Title: Ranbp17 – Ran-binding protein 17 in Mus musculus [Q99NF8]

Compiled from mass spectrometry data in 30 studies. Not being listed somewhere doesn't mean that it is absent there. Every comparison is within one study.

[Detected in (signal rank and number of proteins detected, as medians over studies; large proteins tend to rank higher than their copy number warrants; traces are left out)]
round spermatids; #910 of 6100 (2 studies, 290 to 1500)
sperm; #770 of 4200 (3 studies, 480 to 960)
testis; #1100 of 5200 (5 studies, 870 to 1800)
gastruloids; #1200 of 5000 (1 study)
embryonic stem cells; #3200 of 6800 (8 studies, middle half 2600 to 3600)
spermatogonia; #3500 of 7300 (1 study)
spermatocytes; #3600 of 7000 (1 study)
mini-oocytes; #3600 of 6000 (1 study)
Ba/F3 cells; #3300 of 4900 (1 study)
cardiomyocytes; #3600 of 5500 (1 study)
retina; #4400 of 7300 (1 study)
hippocampus; #4900 of 8400 (1 study)
pluripotent stem cells; #4500 of 7000 (1 study)

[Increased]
quizartinib (24 h) vs untreated, in mouse Ba/F3 cells expressing FLT3-ITD with the insertion in the tyrosine kinase domain: 1.7x (n=4)
Tmed6 knockdown vs control, in mouse MIN6 pancreatic beta-cells: 2.6x (n=4)
4F mini-oocytes (day 21) vs in vivo fully grown oocytes, in oocyte-like cells (mini-oocytes) induced in culture from mouse embryonic stem cells vs fully grown oocytes collected from ovaries of mice: 1.7x (n=3)
postnatal day 10 vs day 5, in oocytes isolated from mouse ovaries: 1.5x (n=6)
early pachytene vs zygotene spermatocytes, in sorted male germ cells from mouse testis: 1.6x (n=3)

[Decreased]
72 h of epiblast-like cell induction vs untreated, in mouse embryonic stem cells (E14TG2a) differentiated towards epiblast-like cells: 1.8x (n=4)
serum/LIF steady state vs 2iL ground state, in mouse E14Tg2a embryonic stem cells: 1.6x (n=3)
48 h vs 0 h, in mouse embryonic stem cell-derived gastruloids: 1.7x (n=3)
72 h vs 0 h, in mouse embryonic stem cell-derived gastruloids: 2.1x (n=3)
96 h vs 0 h, in mouse embryonic stem cell-derived gastruloids: 2.9x (n=3)
120 h vs 0 h, in mouse embryonic stem cell-derived gastruloids: 2.5x (n=3)
human aromatase overexpression (AROM+) vs wild type, in testis of 11-month-old male mice: 2.5x (n=3)
Mov10l1 conditional knockout vs littermate control, in testes of adult mice: 2.8x (n=5)
NHWD870 (4 mg/kg, 3 weeks) vs untreated, in testis of six-week-old male C57 mice: 1.4x (n=3)

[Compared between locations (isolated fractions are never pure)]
BFP-positive vs reporter-negative cells, in FACS-sorted cells from mouse embryonic stem cell-derived gastruloids: quantified only in BFP-positive (n=3)
nucleus vs cytosol, in mouse neural stem cells: 2.6x lower (n=4)